## ECM1 – Extracellular matrix protein 1, Macaca fascicularis

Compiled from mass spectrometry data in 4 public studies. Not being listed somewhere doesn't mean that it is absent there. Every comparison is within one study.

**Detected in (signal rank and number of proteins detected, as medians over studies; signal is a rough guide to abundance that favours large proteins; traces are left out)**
* cerebrospinal fluid  #47 of 640 (1 study)
* sperm  #130 of 1500 (1 study)
* spinal cord  #2200 of 5200 (1 study)
* liver  #2400 of 4300 (1 study)
* cerebral cortex  #3700 of 5300 (1 study)